## CORO1B – Coronin-1B in Homo sapiens (entries 1 to 284 of 1138)

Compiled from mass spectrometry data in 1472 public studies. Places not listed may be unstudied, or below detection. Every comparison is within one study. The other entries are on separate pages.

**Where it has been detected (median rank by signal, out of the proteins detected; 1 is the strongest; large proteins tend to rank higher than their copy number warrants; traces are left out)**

* MFM223 and MDA-MB-231 cells — no. 72 of 6900 (1 study)
* Hep3B2.1-7 cells — no. 120 of 6600 (1 study)
* OE19 cells — no. 130 of 3200 (1 study)
* microglia — no. 190 of 7200 (1 study)
* SNU-475 cells — no. 83 of 1000 (1 study)
* iPSC-derived microglia — no. 200 of 4800 (4 studies, 160 to 240)
* NCI-H838 cells — no. 170 of 3100 (1 study)
* NCI-H1975 cells — no. 250 of 5500 (2 studies, 140 to 350)
* SK-MEL-239 cells — no. 240 of 4700 (1 study)
* iPSC-derived macrophages — no. 250 of 4500 (4 studies, 200 to 1200)
* IMR-90 cells — no. 360 of 7500 (1 study)
* mature monocyte-derived dendritic cells (Homo sapiens with human herpesvirus 1) — no. 260 of 3800 (1 study)
* H1299 cells — no. 360 of 7300 (3 studies, 310 to 610)
* prostate tumor orthograft (Homo sapiens with Mus musculus) — no. 230 of 3000 (1 study)
* monocyte-derived mature dendritic cells (Homo sapiens with Human alphaherpesvirus 2) — no. 270 of 3900 (1 study)
* VCaP cells — no. 340 of 6300 (2 studies, 320 to 370)
* pancreatic cancer cell lines — no. 270 of 3500 (1 study)
* H441 cells — no. 400 of 7700 (2 studies, 350 to 460)
* BT-474 cells — no. 360 of 5800 (4 studies, 120 to 1000)
* mature monocyte-derived dendritic cells (Homo sapiens with human herpesvirus 2) — no. 300 of 3800 (1 study)
* osteoblasts — no. 410 of 7100 (1 study)
* thoracic aorta — no. 410 of 6800 (1 study)
* LS180 cells — no. 520 of 11000 (1 study)
* Huh7 cells — no. 400 of 6500 (14 studies, middle half 270 to 830)
* blood platelets — no. 260 of 2600 (4 studies, 200 to 330)
* PANC-1 and stellate cell co-culture — no. 240 of 2200 (1 study)
* Huh-7 Lunet cells — no. 260 of 2700 (1 study)
* pancreatic neuroendocrine neoplasm — no. 430 of 7000 (1 study)
* SNU-423 cells — no. 420 of 6600 (1 study)
* CHP-212 cells — no. 220 of 1900 (1 study)
* monocyte-derived mature dendritic cells (Homo sapiens with Human alphaherpesvirus 1) — no. 320 of 3900 (1 study)
* AsPC-1 cells — no. 330 of 4000 (3 studies, 310 to 910)
* limbal epithelial stem cells — no. 330 of 4100 (1 study)
* KURAMOCHI cells — no. 370 of 5100 (1 study)
* CaOV3 cells — no. 370 of 5000 (1 study)
* MD55A3 cells — no. 460 of 7700 (1 study)
* SNU-387 cells — no. 420 of 6300 (2 studies, 130 to 710)
* intermediate monocytes — no. 340 of 4100 (1 study)
* metastatic tumor — no. 240 of 2100 (1 study)
* cancer cell lines — no. 440 of 6900 (2 studies, 300 to 580)
* mature monocyte-derived dendritic cells — no. 330 of 3800 (1 study)
* MUTZ-3 cells — no. 350 of 4200 (1 study)
* monocyte-derived mature dendritic cells — no. 340 of 3900 (1 study)
* MDA-MB-468 cells — no. 420 of 5600 (5 studies, 240 to 1000)
* lung endothelial cells — no. 510 of 8500 (1 study)
* H1792 cells — no. 300 of 2900 (1 study)
* TT cells — no. 510 of 8100 (1 study)
* macrophages — no. 340 of 3600 (2 studies, 190 to 490)
* kidney endothelial cells — no. 530 of 8500 (1 study)
* cardiac endothelial cells — no. 540 of 8400 (1 study)
* cultured adipocytes — no. 460 of 6000 (1 study)
* giant cell tumor of bone cells — no. 500 of 7000 (1 study)
* mesangial cells — no. 490 of 6800 (1 study)
* cancer-associated fibroblasts — no. 490 of 6700 (2 studies, 370 to 600)
* SK-BR-3 cells — no. 450 of 5600 (3 studies, 350 to 1100)
* 92-1 cells — no. 330 of 2900 (1 study)
* nasal epithelium ALI culture — no. 400 of 4300 (1 study)
* SCC13 cells — no. 400 of 4400 (1 study)
* monocyte-derived macrophages — no. 360 of 3400 (11 studies, middle half 300 to 500)
* MRC-5 cells (Homo sapiens with Simian adenovirus Y25 with Severe acute respiratory syndrome coronavirus 2) — no. 470 of 5900 (1 study)
* glomeruli — no. 380 of 3800 (2 studies, 350 to 410)
* platelets — no. 340 of 3100 (7 studies, 65 to 440)
* 3D intestinal model — no. 200 of 1100 (1 study)
* nasal epithelium ALI culture (Homo sapiens with Severe acute respiratory syndrome coronavirus 2) — no. 410 of 4300 (1 study)
* prostate — no. 320 of 2500 (5 studies, 290 to 1000)
* liver endothelial cells — no. 590 of 8400 (1 study)
* colon goblet cells — no. 530 of 6800 (1 study)
* monocyte-derived dendritic cells — no. 300 of 2100 (1 study)
* placenta barrier model — no. 540 of 7000 (1 study)
* intestinal organoid monolayers (Homo sapiens with microbial community) — no. 520 of 6300 (1 study)
* metastatic pancreatic ductal adenocarcinoma tumor — no. 540 of 7000 (1 study)
* Panc-1 cells — no. 490 of 5600 (8 studies, middle half 440 to 650)
* melanoma tumor — no. 340 of 2700 (1 study)
* H1975 cells — no. 360 of 3000 (1 study)
* HPAF-II cells — no. 340 of 2700 (3 studies, 290 to 500)
* melanoma — no. 570 of 7300 (3 studies, 510 to 600)
* SW1463 cells — no. 620 of 8600 (1 study)
* HT-29 cells — no. 560 of 7100 (6 studies, 230 to 1600)
* blood outgrowth endothelial cells — no. 610 of 8300 (1 study)
* Huh7 cells (Homo sapiens with SARS coronavirus) — no. 540 of 6500 (1 study)
* brain endothelial cells — no. 620 of 8500 (1 study)
* SW1990 cells — no. 570 of 7000 (1 study)
* vertebra bone marrow — no. 500 of 5400 (1 study)
* U-87 MG cells — no. 490 of 5200 (4 studies, 340 to 530)
* tumor — no. 550 of 6200 (1 study)
* 3D intestinal model (Homo sapiens with Entamoeba histolytica) — no. 240 of 1200 (1 study)
* patient-derived tumoroids — no. 570 of 6600 (1 study)
* ovarian tumor — no. 600 of 7300 (3 studies, 590 to 930)
* skin organoid epidermis — no. 600 of 7100 (1 study)
* gingival fibroblasts (Homo sapiens with Human alphaherpesvirus 1) — no. 510 of 5200 (1 study)
* Ewing sarcoma cells — no. 610 of 7300 (1 study)
* OV81.2 cells — no. 610 of 7200 (1 study)
* LGG275 astrocytoma cells — no. 530 of 5300 (1 study)
* gastric tumor tissue — no. 280 of 1500 (1 study)
* WM239A cells — no. 620 of 7200 (1 study)
* prostate cancer organoids — no. 620 of 7100 (1 study)
* medulloblastoma tumor — no. 670 of 8300 (1 study)
* THP-1 macrophages — no. 420 of 3200 (11 studies, middle half 350 to 510)
* BJ-5ta cells — no. 600 of 6400 (1 study)
* AGS cells — no. 540 of 5300 (3 studies, 390 to 610)
* dermal lymphatic endothelial cells — no. 510 of 4600 (1 study)
* mammary epithelial and breast cancer cell lines — no. 500 of 4300 (1 study)
* bronchial epithelial cells (Homo sapiens with Severe acute respiratory syndrome coronavirus 2) — no. 550 of 5400 (1 study)
* CHLA-266 cells — no. 400 of 2700 (1 study)
* SK-MEL-147 cells — no. 680 of 8000 (1 study)
* brain microvascular endothelial cells — no. 530 of 4900 (5 studies, 500 to 1100)
* WI-38 cells — no. 380 of 2500 (1 study)
* GAMG cells — no. 640 of 7000 (2 studies, 460 to 810)
* pericytes — no. 620 of 6500 (1 study)
* Tig120 fibroblasts — no. 460 of 3500 (1 study)
* COR-L24 cells — no. 730 of 8500 (1 study)
* oral squamous cell carcinoma — no. 530 of 4600 (1 study)
* Huh7 cells (Homo sapiens with Zika virus) — no. 340 of 1800 (1 study)
* transplanted colon organoids — no. 540 of 4700 (1 study)
* SU.86.86 cells — no. 710 of 7900 (1 study)
* bronchial epithelial cells (Homo sapiens with Severe acute respiratory syndrome-related coronavirus) — no. 590 of 5400 (1 study)
* nasal mucosa — no. 510 of 4000 (1 study)
* Purkinje cells — no. 470 of 3400 (1 study)
* valve interstitial cells — no. 710 of 7600 (1 study)
* perirhinal cortex — no. 570 of 4900 (1 study)
* aortic endothelial cells — no. 640 of 6100 (2 studies, 580 to 700)
* trophectoderm-like cells — no. 760 of 8600 (1 study)
* lentoid bodies — no. 770 of 8700 (1 study)
* dental pulp stem cells — no. 550 of 4400 (1 study)
* MCF7 cells — no. 540 of 4200 (37 studies, middle half 350 to 680)
* vertebra — no. 640 of 5700 (1 study)
* pancreatic tumor — no. 600 of 5100 (4 studies, 470 to 1000)
* MV4-11 cells — no. 670 of 6300 (6 studies, 350 to 1000)
* iPSC-derived endothelial cells — no. 690 of 6700 (1 study)
* NIH:OVCAR-3 cells — no. 590 of 4900 (1 study)
* low-grade serous ovarian carcinoma cell lines — no. 630 of 5500 (1 study)
* Caco-2 cells — no. 570 of 4500 (7 studies, 420 to 930)
* lung tumor — no. 580 of 4700 (5 studies, 420 to 1300)
* T47D cells — no. 560 of 4300 (8 studies, middle half 390 to 700)
* Caco-2 cells (Homo sapiens with Severe acute respiratory syndrome coronavirus 2) — no. 610 of 5100 (4 studies, 460 to 890)
* ocular surface — no. 340 of 1600 (1 study)
* low-grade serous ovarian cancer cells — no. 500 of 3400 (1 study)
* glomerulus — no. 370 of 1800 (5 studies, 220 to 460)
* dermal microvascular endothelial cells — no. 710 of 6700 (2 studies, 440 to 980)
* LPS141 cells — no. 700 of 6600 (1 study)
* endothelial colony forming cells — no. 790 of 8300 (1 study)
* bone marrow stromal stem cells — no. 530 of 3700 (1 study)
* Huh7 cells (Homo sapiens with Poliovirus) — no. 370 of 1800 (1 study)
* pancreatic ductal adenocarcinoma xenograft (Homo sapiens with Mus musculus) — no. 460 of 2800 (1 study)
* NB1 cells — no. 800 of 8300 (2 studies, 730 to 880)
* olfactory mucosa — no. 510 of 3300 (1 study)
* coronary artery endothelial cells — no. 560 of 3900 (4 studies, 420 to 1400)
* HT-1080 cells — no. 630 of 5000 (5 studies, 510 to 1000)
* pelvis — no. 660 of 5400 (1 study)
* ovarian carcinoma — no. 590 of 4400 (1 study)
* circulating osteoprogenitor cells — no. 480 of 2900 (1 study)
* spleen — no. 510 of 3200 (1 study)
* fibroblasts (Homo sapiens with Murine respirovirus) — no. 770 of 7300 (1 study)
* DAOY cells — no. 700 of 5900 (2 studies, 250 to 1100)
* BLM cells — no. 800 of 7700 (1 study)
* synovial membrane — no. 760 of 7000 (1 study)
* LS1034 cells — no. 810 of 7900 (1 study)
* AML blasts — no. 690 of 5800 (2 studies, 530 to 860)
* H9 embryonic stem cells — no. 620 of 4600 (1 study)
* lung adenocarcinoma cells — no. 690 of 5600 (3 studies, 530 to 1000)
* colorectal adenoma — no. 660 of 5200 (2 studies, 640 to 680)
* NT2 cells — no. 710 of 6100 (2 studies, 640 to 790)
* aortic valve — no. 570 of 3800 (1 study)
* colon — no. 600 of 4300 (9 studies, middle half 520 to 1300)
* choroid plexus organoids — no. 730 of 6300 (1 study)
* pelvis bone marrow — no. 680 of 5500 (1 study)
* colon mucosa — no. 570 of 3700 (4 studies, 500 to 630)
* liver sinusoidal endothelial cells — no. 770 of 6800 (1 study)
* cholangiocytes — no. 810 of 7500 (1 study)
* tear fluid — no. 460 of 2400 (7 studies, 270 to 650)
* articular chondrocytes — no. 800 of 7200 (1 study)
* medulloblastoma — no. 830 of 7700 (2 studies, 650 to 1000)
* astrocytes — no. 600 of 4000 (3 studies, 490 to 1100)
* PC-3 cells — no. 720 of 5800 (10 studies, middle half 550 to 850)
* THP-1 cells (Homo sapiens with Semliki Forest virus) — no. 670 of 4900 (1 study)
* A549-ACE2 cells (Homo sapiens with Severe acute respiratory syndrome-related coronavirus) — no. 720 of 5700 (1 study)
* skull bone marrow — no. 630 of 4300 (1 study)
* gastric tumor stroma — no. 380 of 1500 (1 study)
* pancreatic stellate cells — no. 490 of 2600 (2 studies, 190 to 780)
* bladder cancer cell lines — no. 660 of 4900 (1 study)
* HFF-1 cells (Homo sapiens with Monkeypox virus) — no. 530 of 3000 (1 study)
* peripheral blood mononuclear cells — no. 750 of 6100 (4 studies, 440 to 1500)
* JHOC-5 cells — no. 790 of 6900 (2 studies, 600 to 990)
* luminal progenitor cells — no. 730 of 5800 (1 study)
* RD cells — no. 840 of 7700 (2 studies, 430 to 1300)
* NCI-H2030 cells — no. 720 of 5600 (2 studies, 600 to 850)
* HUVEC — no. 750 of 6000 (7 studies, 510 to 1300)
* KM12 cells — no. 720 of 5500 (2 studies, 440 to 990)
* OE33 cells — no. 650 of 4600 (2 studies, 580 to 730)
* SCaBER cells — no. 710 of 5400 (1 study)
* gastric cancer cell lines — no. 840 of 7500 (1 study)
* iPSC-derived midbrain progenitor cells — no. 790 of 6700 (1 study)
* kidney tubular epithelial cells — no. 930 of 9200 (1 study)
* WM-266-4 cells — no. 480 of 2500 (1 study)
* pericytes (Homo sapiens with Human immunodeficiency virus 1 with Severe acute respiratory syndrome coronavirus 2) — no. 790 of 6500 (1 study)
* pancreatic duct-like organoids — no. 700 of 5200 (2 studies, 530 to 880)
* Huh7 cells (Homo sapiens with MERS coronavirus) — no. 810 of 6900 (1 study)
* Calu-3 cells (Homo sapiens with Severe acute respiratory syndrome coronavirus 2) — no. 850 of 7400 (4 studies, 650 to 1400)
* HEK293T cells (Homo sapiens with Human immunodeficiency virus 1) — no. 280 of 800 (1 study)
* THP-1 cells — no. 660 of 4400 (19 studies, middle half 570 to 950)
* Capan-2 cells — no. 490 of 2400 (3 studies, 380 to 630)
* fibroblasts — no. 760 of 5700 (6 studies, 550 to 930)
* pericytes (Homo sapiens with Severe acute respiratory syndrome coronavirus 2) — no. 810 of 6500 (1 study)
* iPSC-derived astrocytes (Homo sapiens with JC polyomavirus) — no. 870 of 7600 (1 study)
* adipose tissue mast cells — no. 550 of 3000 (1 study)
* pancreatic β-like cell spheroids — no. 490 of 2400 (1 study)
* Calu-3 cells — no. 870 of 7400 (2 studies, 710 to 1000)
* 22Rv1 cells — no. 730 of 5100 (8 studies, middle half 450 to 810)
* rectal cancer — no. 640 of 4000 (1 study)
* endothelial cells — no. 670 of 4300 (1 study)
* breast tumor — no. 580 of 3200 (9 studies, middle half 320 to 740)
* OMM2.5 cells — no. 590 of 3400 (1 study)
* carotid atherosclerotic plaque — no. 560 of 3000 (2 studies, 420 to 700)
* myoblasts (Homo sapiens with Zika virus) — no. 590 of 3300 (1 study)
* A2780 cells — no. 810 of 6100 (4 studies, 620 to 960)
* iPSC-derived astrocytes — no. 850 of 6800 (4 studies, 460 to 990)
* 143B cells — no. 700 of 4500 (1 study)
* SK-HEP-1 cells — no. 620 of 3600 (1 study)
* tumor interstitial fluid — no. 490 of 2200 (1 study)
* HFFF2 cells — no. 850 of 6700 (1 study)
* OVSAHO cells — no. 730 of 5000 (1 study)
* OVCAR-3 cells — no. 900 of 7300 (3 studies, 740 to 1400)
* femoral artery — no. 630 of 3600 (1 study)
* glioma stem cells — no. 970 of 8500 (2 studies, 880 to 1100)
* HFF-1 cells — no. 720 of 4700 (4 studies, 480 to 890)
* chronic lymphocytic leukemia cells — no. 650 of 3800 (3 studies, 620 to 1000)
* ABC-1 cells — no. 610 of 3300 (1 study)
* podocytes — no. 540 of 2700 (2 studies, 470 to 620)
* skin mast cells — no. 570 of 2900 (1 study)
* skin fibroblasts — no. 690 of 4300 (8 studies, middle half 380 to 790)
* H226 cells — no. 600 of 3100 (1 study)
* intestinal epithelial cell monolayers — no. 790 of 5500 (1 study)
* lung — no. 620 of 3400 (9 studies, middle half 450 to 840)
* organotypic epidermis — no. 880 of 6700 (1 study)
* SaOS-2 cells — no. 790 of 5400 (2 studies, 690 to 880)
* Hs68 cells — no. 360 of 1200 (1 study)
* coronary artery smooth muscle cells — no. 640 of 3600 (2 studies, 550 to 740)
* entorhinal cortex — no. 750 of 4800 (1 study)
* DLD-1 cells — no. 660 of 3800 (9 studies, middle half 630 to 790)
* Huh7 cells (Homo sapiens with Severe acute respiratory syndrome coronavirus 2) — no. 830 of 5900 (2 studies)
* infrarenal aorta — no. 520 of 2300 (1 study)
* THP-1 macrophages (Homo sapiens with Vaccinia virus) — no. 920 of 7200 (1 study)
* HEK293A cells — no. 720 of 4400 (1 study)
* HEK293T cells (Homo sapiens with Human immunodeficiency virus 2) — no. 310 of 820 (1 study)
* Merkel cell carcinoma xenograft tumor (Homo sapiens with Mus musculus) — no. 1100 of 11000 (1 study)
* bronchoalveolar lavage fluid — no. 470 of 1800 (3 studies, 380 to 750)
* SEM cells — no. 990 of 8100 (1 study)
* NCI-H23 cells — no. 810 of 5400 (2 studies, 720 to 900)
* thyroid — no. 480 of 1900 (1 study)
* esophagus — no. 640 of 3400 (5 studies, 320 to 950)
* small intestine epithelium — no. 330 of 890 (1 study)
* lung microvascular endothelial cells — no. 750 of 4600 (1 study)
* dermal fibroblasts — no. 810 of 5300 (10 studies, middle half 640 to 1200)
* cultured cancer cells — no. 1000 of 8300 (1 study)
* HFFF-TERT fibroblasts — no. 920 of 6900 (2 studies, 700 to 1100)
* MOLM-13 cells — no. 970 of 7600 (2 studies, 750 to 1200)
* colorectal tumor — no. 710 of 4000 (5 studies, 540 to 1000)
* CHME3 cells — no. 690 of 3800 (1 study)
* LNCaP cells — no. 790 of 5000 (8 studies, middle half 710 to 1100)
* Ishikawa cells — no. 820 of 5400 (2 studies, 780 to 850)
* THP-1 cells (Homo sapiens with Mycobacterium marinum) — no. 620 of 3100 (1 study)
* Hs 766T cells — no. 560 of 2400 (2 studies, 520 to 590)
* cytotrophoblast progenitor cells — no. 610 of 2900 (1 study)
* maternal-fetal contact region — no. 400 of 1200 (1 study)
* KM12C cells — no. 940 of 6800 (1 study)
* 3D bone model — no. 660 of 3300 (1 study)
* iPSC-derived myoblasts — no. 870 of 5700 (1 study)
* MDA-MB-231 cells — no. 740 of 4100 (39 studies, middle half 590 to 880)
* AC16 cells — no. 930 of 6500 (2 studies, 820 to 1000)
* UPMM2 cells — no. 630 of 3000 (1 study)
* UPMD2 cells — no. 650 of 3200 (1 study)
* H4 cells — no. 830 of 5100 (1 study)
* nasal secretions — no. 430 of 1400 (1 study)
* U251 cells — no. 860 of 5400 (3 studies, 690 to 1400)
* SW620 cells — no. 830 of 5000 (6 studies, 520 to 1100)
* MDA-MB-415 cells — no. 740 of 4000 (1 study)
* 451Lu cells — no. 730 of 4000 (1 study)
* 1321N1 cells — no. 1200 of 11000 (1 study)
* N/TERT keratinocytes — no. 800 of 4700 (1 study)
* MNT-1 cells — no. 890 of 5800 (2 studies, 680 to 1100)
* bronchial epithelial cells — no. 790 of 4600 (2 studies, 630 to 960)
* LNCaP AI cells — no. 960 of 6700 (1 study)
* HaCaT cells — no. 590 of 2500 (9 studies, middle half 530 to 620)
* kidney tubulointerstitium — no. 970 of 6800 (1 study)